# Brca1 (Breast cancer type 1 susceptibility protein homolog), Mus musculus

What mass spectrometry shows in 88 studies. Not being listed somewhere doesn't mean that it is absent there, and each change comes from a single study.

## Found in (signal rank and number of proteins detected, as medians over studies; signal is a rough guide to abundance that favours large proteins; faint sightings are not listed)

E0771 cells [#2000 of 6000 (1 study)]
pluripotent stem cells [#2400 of 7000 (1 study)]
MH22a cells [#2200 of 6300 (1 study)]
B cells [#2500 of 7500 (1 study)]
CGR8 cells [#2300 of 6000 (1 study)]
B16-F10 cells [#2500 of 7400 (1 study)]
Hepa 1-6 cells [#2600 of 7800 (1 study)]
Th17 cells [#2300 of 6000 (1 study)]
CD8+ T cells [#2800 of 7700 (3 studies, 2800 to 5200)]
cortical GFP-negative cells [#2200 of 4700 (1 study)]
ML-1 cells [#2900 of 7000 (1 study)]
spermatogonia [#2700 of 5900 (2 studies, 1800 to 3500)]
embryonic stem cells [#2700 of 5500 (16 studies, middle half 2300 to 3100)]
mIMCD-3 cells [#2800 of 5100 (2 studies, 2300 to 3300)]
induced regulatory T cells [#2400 of 3800 (1 study)]
spermatocytes [#3300 of 7000 (1 study)]
gastruloids [#2800 of 5000 (1 study)]
lymph node T cells [#3400 of 7000 (1 study)]
immortalized bone marrow-derived macrophages [#2900 of 4900 (1 study)]
MIN6 cells [#3900 of 8300 (1 study)]
blood progenitor cells [#4000 of 8300 (1 study)]
embryonic fibroblasts [#3900 of 7700 (2 studies, 2900 to 4800)]
Th2 cells [#3900 of 7200 (2 studies, 3200 to 4700)]
Neuro-2a cells [#4100 of 7200 (2 studies, 3900 to 4200)]
bone marrow inflammatory monocytes [#4200 of 6700 (1 study)]
MutuDC cells [#4300 of 6400 (1 study)]
T cells [#4800 of 7400 (1 study)]
testis [#5600 of 9600 (2 studies, 5300 to 5900)]
posterior presomitic mesoderm [#5100 of 7800 (1 study)]
bone marrow-derived macrophages [#5200 of 7800 (1 study)]
somites [#5300 of 7800 (1 study)]
anterior presomitic mesoderm [#5400 of 7800 (1 study)]
hepatoma cells [#5700 of 8600 (1 study)]

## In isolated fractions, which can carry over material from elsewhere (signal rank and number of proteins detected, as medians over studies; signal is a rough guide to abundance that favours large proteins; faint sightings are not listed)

cerebellum, synaptic membranes [#560 of 3000 (1 study)]
prefrontal cortex, synaptic membranes [#580 of 3100 (1 study)]
embryonic stem cells, nuclear extract [#690 of 3800 (1 study)]
embryonic stem cells, chromatin [#860 of 3900 (4 studies, 780 to 1100)]
striatum, synaptic membranes [#830 of 3000 (1 study)]
early differentiated embryonic stem cells, chromatin [#1100 of 4200 (1 study)]
embryonic stem cells, nucleus [#1200 of 4900 (2 studies, 540 to 1900)]
pluripotent stem cells, chromatin [#1300 of 5600 (1 study)]

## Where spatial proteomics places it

nuclear chromatin [E14TG2a cells]
chromatin [E14TG2a cells]

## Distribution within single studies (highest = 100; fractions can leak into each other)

fractions of neural stem cells: nucleus 100, whole 31, cytosol 13

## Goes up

CD19+ B cells sorted from lymph nodes of adult C57BL/6 mice; LPS and IL-4 (24 h) vs naive: quantified only in LPS + IL-4 (n=3)
B cells purified from lymph nodes of adult C57BL/6 mice; anti-CD40 + IL-4 (40 h) vs naive: quantified only in CD40 + IL-4 (n=3)
B cells purified from lymph nodes of adult C57BL/6 mice; anti-IgM (40 h) vs naive: quantified only in IgM (n=3)
B cells purified from lymph nodes of adult C57BL/6 mice; anti-IgM + anti-CD40 (40 h) vs naive: quantified only in IgM + CD40 (n=3)
B cells purified from lymph nodes of adult C57BL/6 mice; anti-IgM + anti-CD40 + IL-4 (40 h) vs naive: quantified only in IgM + CD40 + IL-4 (n=3)
B cells purified from lymph nodes of adult C57BL/6 mice; anti-IgM + IL-4 (40 h) vs naive: quantified only in IgM + IL-4 (n=3)
mouse C3H10T1/2 cells; Acly shRNA knockdown vs control: 2x (n=3)
activated OT-1 CD8 T cells expanded in culture from mouse lymph nodes, fixed and sorted by cell cycle phase; late G1 (high phospho-Rb) vs G0/early G1 (low phospho-Rb): 2.2x (n=3)
activated OT-1 CD8 T cells expanded in culture from mouse lymph nodes, fixed and sorted by cell cycle phase; S phase vs late G1 phase: 1.7x (n=3)
activated OT-1 CD8 T cells expanded in culture from mouse lymph nodes, fixed and sorted by cell cycle phase; G2 and M phase vs late G1 phase: 1.6x (n=3)
CD8+ T cells from wild-type mice; CD3/CD28 stimulation for 48 h vs not stimulated, Foxk1 knockout: quantified only in KO 48 h (n=4)
mouse embryonic fibroblasts and early iPSC colonies during reprogramming with Yamanaka factors; CYLD-deficient vs wild-type, day 4 of reprogramming: 1.6x (n=3)
mouse embryonic fibroblasts and early iPSC colonies during reprogramming with Yamanaka factors; day 3 vs day 0 of reprogramming, wild-type: 3.3x (n=3)
mouse embryonic fibroblasts and early iPSC colonies during reprogramming with Yamanaka factors; day 3 vs day 0 of reprogramming, CYLD-deficient: 2.5x (n=3)
chromatin purified by SPACE from 46C mouse embryonic stem cells; 2i + LIF medium vs serum + LIF medium: 2.6x (n=2)
mouse NIH3T3 fibroblasts, fixed and sorted by cell cycle phase; G2 and M phase vs G1 phase: 2.7x (n=4)
oocytes isolated from mouse ovaries; postnatal day 5 vs day 2: 3.4x (n=6)

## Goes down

splenic B cells from Cd23-cre mice activated for 24 h on CD40L-expressing feeder cells with IL-4; Eif4a1 knockout vs wild type: 8.2x (n=3)
splenic follicular B cells from mice, sorted and activated in culture with anti-IgM and IL-4 for 24 h; Myc knockout vs control: quantified only in Control (n=3)
primary B cells from mouse lymph nodes, activated in culture; rapamycin vs no rapamycin, both with anti-IgM + anti-CD40 + IL-4: quantified only in IgM+CD40+IL-4 (n=3)
splenic CD23+ B cells from mice, purified and stimulated in vitro; TLR9 ligand added vs none, in wild-type B cells stimulated with anti-IgM and anti-CD40: 1.4x (n=4)
splenic CD23+ B cells from mice, purified and stimulated in vitro; TLR9 ligand added vs none, in Rock1 knockout B cells stimulated with anti-IgM and anti-CD40: 1.6x (n=4)
subcellular fractions of mouse Ba/F3 cells expressing FLT3-ITD in the juxtamembrane domain; midostaurin (100 nM, 24 h) vs untreated: 3.5x (n=3)
mouse embryonic stem cells (E14TG2a) differentiated towards epiblast-like cells; 48 h of epiblast-like cell induction vs untreated: 1.6x (n=4)
mouse embryonic stem cells (E14TG2a) differentiated towards epiblast-like cells; 72 h of epiblast-like cell induction vs untreated: 1.6x (n=4)
mouse E14Tg2a embryonic stem cells; serum/LIF steady state vs 2iL ground state: 2x (n=3)
mouse E14Tg2a embryonic stem cells; epiblast-like stem cells (72 h) vs 2iL ground state: 1.6x (n=3)
mouse E14Tg2a embryonic stem cells; 2iL to serum/LIF for 3 days vs 2iL: 1.8x (n=3)
mouse E14Tg2a embryonic stem cells; 2iL to serum/LIF for 7 days vs 2iL: 1.7x (n=3)
mouse EPP2 pancreatic cancer cells with doxycycline-induced Cas9; Elp3 knockout vs control, both with 50 nM rapamycin: 1.6x (n=5)
mouse EPP2 pancreatic cancer cells with doxycycline-induced Cas9; 50 nM rapamycin (40 h) vs DMSO in Ctu1 knockout cells: 1.5x (n=5)
mouse EPP2 pancreatic cancer cells with doxycycline-induced Cas9; 50 nM rapamycin (40 h) vs DMSO in Elp3 knockout cells: 1.5x (n=5)
mouse embryonic stem cell-derived gastruloids; 48 h vs 0 h: 1.6x (n=3)
mouse embryonic stem cell-derived gastruloids; 72 h vs 0 h: 1.6x (n=3)
mouse embryonic stem cell-derived gastruloids; 96 h vs 0 h: 1.9x (n=3)
mouse embryonic stem cell-derived gastruloids; 120 h vs 0 h: 1.7x (n=3)
liver of male C57BL/6 mice; NPLC0393 vs no NPLC0393, both with CCl4: 1.5x (n=3)
cultured primary mouse mast cells; IgE, IL-4 and IL-33 vs untreated: 1.7x (n=4)
mouse embryonic fibroblast (MEF) cells; osmotic stress (sucrose 450 mosm/L, 24 h) vs control medium, both Bpgm knockdown: 1.8x (n=5)
oocyte-like cells (mini-oocytes) induced in culture from mouse embryonic stem cells vs fully grown oocytes collected from ovaries of mice; 4F mini-oocytes (day 21) vs in vivo fully grown oocytes: 3.3x (n=3)
MutuDC dendritic cell line from mouse; CpG vs mock: 2.1x (n=3)
sorted male germ cells from mouse testis; early pachytene vs zygotene spermatocytes: 1.6x (n=3)
spleen of C57BL/6J mice; 4 weeks vs 1 week of age: 2.2x (n=10)
spleen of C57BL/6J mice; 8 weeks vs 4 weeks of age: 1.7x (n=10)

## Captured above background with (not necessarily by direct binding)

streptavidin pull-downs of EdU-labelled DNA-bound proteins from murine polyomavirus-infected C57 mouse embryonic fibroblasts; EdU pulse-chase (2 h) vs DMSO control with 2 h chase: quantified only in Chase EdU (n=5)
streptavidin pull-downs after antibody-targeted ProtA-Turbo biotinylation in mouse embryonic stem cells; H3K9me3-targeted ProtA-Turbo vs IgG-targeted control, in Suv39h wild-type cells: 2.2x (n=2)
streptavidin pull-downs of biotinylated proteins from nuclei of mouse embryonic stem cells; full-length ZFP57-TurboID pull-down vs TurboID alone: 2.3x (n=4)

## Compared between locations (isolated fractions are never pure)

Mus musculus synaptic membranes; cerebellum vs hippocampus, males: 3x higher (n=4)
Mus musculus; GFP-positive interneurons vs GFP-negative cells, both sham: 2.1x higher (n=6)
Mus musculus membranes; lung vs liver: 20x lower (n=3)
mouse neural stem cells; nucleus vs whole cell input: 3.3x higher (n=4)
mouse neural stem cells; nucleus vs cytosol: 7.8x higher (n=4)

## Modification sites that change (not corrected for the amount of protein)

S1137 phosphorylation (P48754): mouse embryonic stem cells (E14TG2a) differentiated towards epiblast-like cells; 72 h of epiblast-like cell induction vs untreated: 3x lower (n=4)
S1137 phosphorylation (UID86364): mouse IB10 embryonic stem cells; 1 Gy X-rays vs unirradiated, 0.5 h after irradiation: 1.9x higher (n=6)
S1137 phosphorylation (UID86364): mouse IB10 embryonic stem cells; 1 Gy X-rays vs unirradiated, 4 h after irradiation: 2.5x higher (n=6)
S1137 phosphorylation (UID86364): mouse IB10 embryonic stem cells; 1 Gy X-rays vs unirradiated, 24 h after irradiation: 1.8x higher (n=6)
S1137 and/or S1143 phosphorylation (P48754): mouse Ba/F3 pro-B cells expressing JAK2; JAK2 V617F vs wild-type JAK2, both untreated: 2.3x higher (n=4)
S1143 phosphorylation (P48754): mouse embryonic stem cells (E14TG2a) differentiated towards epiblast-like cells; 72 h of epiblast-like cell induction vs untreated: 3x lower (n=4)
S1149 phosphorylation (P48754): mouse Ba/F3 cells expressing FLT3-ITD with the insertion in the juxtamembrane domain; quizartinib (24 h) vs untreated: 2.1x lower (n=4)
S1150 phosphorylation (P48754): mouse Ba/F3 pro-B cells expressing JAK2; JAK2 V617F vs wild-type JAK2, both untreated: 1.9x lower (n=4)
S1150 phosphorylation (P48754): mouse Ba/F3 cells expressing FLT3-ITD with the insertion in the juxtamembrane domain; quizartinib (24 h) vs untreated: 2x lower (n=4)
S1152 and/or S1154 phosphorylation (P48754): mouse Ba/F3 cells expressing FLT3-ITD with the insertion in the juxtamembrane domain; quizartinib (24 h) vs untreated: 3.4x lower (n=4)
S1297 phosphorylation (P48754): mouse Ba/F3 cells expressing FLT3-ITD with the insertion in the juxtamembrane domain; quizartinib (24 h) vs untreated: 2.1x lower (n=4)
S1422 phosphorylation (P48754): mouse Ba/F3 pro-B cells expressing JAK2; ruxolitinib and EPO vs EPO alone, wild-type JAK2: 2.1x higher (n=4)
S1422 phosphorylation (P48754): mouse embryonic stem cells grown in SILAC medium; cisplatin (5 µM, 4 h) vs untreated: 9.1x higher (n=6)
S1422 phosphorylation (P48754): mouse embryonic stem cells grown in SILAC medium; etoposide (0.5 µM, 4 h) vs untreated: 13x higher (n=2)
S1422 phosphorylation (UID15641): mouse IB10 embryonic stem cells; 1 Gy X-rays vs unirradiated, 5 min after irradiation: 2x higher (n=6)
S1422 phosphorylation (UID15641): mouse IB10 embryonic stem cells; 1 Gy X-rays vs unirradiated, 0.5 h after irradiation: 3x higher (n=6)
S1422 phosphorylation (UID15641): mouse IB10 embryonic stem cells; 1 Gy X-rays vs unirradiated, 4 h after irradiation: 2.3x higher (n=6)
S1422 phosphorylation (UID15641): Xrcc5 (Ku80) knockout mouse IB10 embryonic stem cells; 1 Gy X-rays vs unirradiated, 0.5 h after irradiation, in Xrcc5 (Ku80) knockout cells: 2.3x higher (n=4)
S1481 phosphorylation (P48754): mouse embryonic stem cells grown in SILAC medium; cisplatin (5 µM, 4 h) vs untreated: 1.6x higher (n=6)
S1533 phosphorylation (P48754): mouse Ba/F3 pro-B cells expressing JAK2; JAK2 V617F vs wild-type JAK2, both untreated: 2.6x higher (n=4)
S183 and/or S185 and/or S186 phosphorylation (P48754): mouse Ba/F3 pro-B cells expressing JAK2 V617F; MEK inhibitor vs DMSO: 2.3x higher (n=4)
S219 phosphorylation (P48754): mouse embryonic stem cells grown in SILAC medium; etoposide (0.5 µM, 4 h) vs untreated: 5.7x higher (n=2)
S240 phosphorylation (P48754): mouse Ba/F3 pro-B cells expressing JAK2 V617F; MEK inhibitor vs DMSO: 3x lower (n=4)
S240 phosphorylation (UID15640): mouse IB10 embryonic stem cells; 1 Gy X-rays vs unirradiated, 0.5 h after irradiation: 3.3x higher (n=6)
S240 phosphorylation (UID15640): Xrcc5 (Ku80) knockout mouse IB10 embryonic stem cells; 1 Gy X-rays vs unirradiated, 0.5 h after irradiation, in Xrcc5 (Ku80) knockout cells: 3x higher (n=4)
S240 phosphorylation (UID15640): Xrcc5 (Ku80) knockout mouse IB10 embryonic stem cells; 1 Gy X-rays vs unirradiated, 4 h after irradiation, in Xrcc5 (Ku80) knockout cells: 2.3x higher (n=4)
S313 phosphorylation (P48754): Erk1-knockout, Erk2-null mouse embryonic stem cells expressing analogue-sensitive Erk2 Q103A and inducible cRAF-ErT2; 1-NM-PP1 vs DMSO pretreatment, both with 4OHT induction: 1.4x higher (n=3)
S343 phosphorylation (P48754): Erk1-knockout, Erk2-null mouse embryonic stem cells expressing analogue-sensitive Erk2 Q103A and inducible cRAF-ErT2; 4OHT induction of cRAF-ErT2 (2 h) vs non-induced, both with DMSO: 1.5x lower (n=3)
S502 phosphorylation (P48754): Erk1-knockout, Erk2-null mouse embryonic stem cells expressing analogue-sensitive Erk2 Q103A and inducible cRAF-ErT2; 4OHT induction of cRAF-ErT2 (2 h) vs non-induced, both with DMSO: 1.7x higher (n=3)
S502 phosphorylation (P48754): Erk1-knockout, Erk2-null mouse embryonic stem cells expressing analogue-sensitive Erk2 Q103A and inducible cRAF-ErT2; 1-NM-PP1 vs DMSO pretreatment, both with 4OHT induction: 2.1x lower (n=3)
S504 phosphorylation (P48754): mouse Ba/F3 pro-B cells expressing JAK2; JAK2 V617F vs wild-type JAK2, both untreated: 1.9x higher (n=4)
S504 phosphorylation (P48754): mouse Ba/F3 pro-B cells expressing JAK2; ruxolitinib and EPO vs EPO alone, wild-type JAK2: 3.2x lower (n=4)
S504 phosphorylation (P48754): ULK1/ULK2 double knockout mouse embryonic fibroblasts; HBSS starvation (1 h) vs fed DMEM, in ULK1-re-expressing cells: 4.1x lower (n=5)
S686 phosphorylation (P48754): ULK1/ULK2 double knockout mouse embryonic fibroblasts; HBSS starvation (1 h) vs fed DMEM, in ULK1-re-expressing cells: 2.1x lower (n=5)
S686 phosphorylation (P48754): mouse NIH3T3 cell clones stably expressing human Erk1; day 3 vs day 1 after plating, wild-type Erk1: 2.3x lower (n=3)
S686 phosphorylation (P48754): mouse NIH3T3 cell clones stably expressing human Erk1; day 3 vs day 1 after plating, Erk1 R84H: 2.6x lower (n=3)
S686 phosphorylation (P48754): mouse NIH3T3 cell clones stably expressing human Erk1; BVD-523 vs no inhibitor, Erk1 R84S, day 3: 2.1x lower (n=3)
S686 phosphorylation (P48754): mouse NMuMG mammary epithelial cells stably expressing the indicated construct; Fgfr2 lacking exon 18 overexpression vs GFP: 1.6x lower (n=4)
S686 phosphorylation (P48754): mouse NMuMG mammary epithelial cells stably expressing the indicated construct; Fgfr2 lacking exon 18 fused to Bicc1 vs full-length Fgfr2 fused to Bicc1: 1.6x lower (n=3)
S705 phosphorylation (P48754): mouse Ba/F3 pro-B cells expressing JAK2; ruxolitinib and EPO vs EPO alone, wild-type JAK2: 1.8x lower (n=4)
S710 phosphorylation (P48754): mouse Ba/F3 pro-B cells expressing JAK2; JAK2 V617F vs wild-type JAK2, both untreated: 1.9x higher (n=4)
S717 phosphorylation (P48754): mouse 3T3-L1 adipocytes differentiated in culture; insulin (100 nM, 10 min) vs no insulin, in dexamethasone-treated cells: 1.6x lower (n=4)
S717 phosphorylation (P48754): mouse Ba/F3 pro-B cells expressing JAK2 V617F; Ybx1 shRNA knockdown vs non-targeting shRNA: 1.6x lower (n=4)
S717 phosphorylation (P48754): mouse Ba/F3 cells expressing FLT3-ITD with the insertion in the juxtamembrane domain; quizartinib (24 h) vs untreated: 2.8x lower (n=4)
S717 phosphorylation (P48754): mouse embryonic stem cells grown in SILAC medium; etoposide (0.5 µM, 4 h) vs untreated: 1.5x higher (n=2)
S717 phosphorylation (P48754): quiescent primary lung fibroblasts from mice, grown to confluence in culture; 450 mOsm/l medium vs 350 mOsm/l control, both at 37 °C: 1.9x lower (n=2)
S790 phosphorylation (P48754): mouse embryonic stem cells grown in SILAC medium; cisplatin (5 µM, 4 h) vs untreated: 2.4x higher (n=6)
S790 phosphorylation (P48754): mouse embryonic stem cells grown in SILAC medium; etoposide (0.5 µM, 4 h) vs untreated: 4.3x higher (n=2)
S967 phosphorylation (P48754): mouse NIH3T3 cell clones stably expressing human Erk1; day 3 vs day 1 after plating, Erk1 R84H: 3.4x lower (n=3)
T1199 phosphorylation (P48754): mouse Ba/F3 pro-B cells expressing JAK2 V617F; Ybx1 shRNA knockdown vs non-targeting shRNA: 1.7x lower (n=4)
T1199 phosphorylation (P48754): mouse Ba/F3 cells expressing FLT3-ITD with the insertion in the juxtamembrane domain; quizartinib (24 h) vs untreated: 2.2x lower (n=4)
T1199 phosphorylation (P48754): mouse embryonic stem cells grown in SILAC medium; cisplatin (5 µM, 4 h) vs untreated: 2.5x higher (n=6)
T1199 phosphorylation (P48754): mouse embryonic stem cells grown in SILAC medium; etoposide (0.5 µM, 4 h) vs untreated: 2.8x higher (n=2)
T503 phosphorylation (P48754): mouse Ba/F3 pro-B cells expressing JAK2; ruxolitinib and EPO vs EPO alone, wild-type JAK2: 3.2x lower (n=4)
T503 phosphorylation (UID131004): mouse IB10 embryonic stem cells; 0.1 Gy X-rays vs unirradiated, 24 h after irradiation: 6x higher (n=6)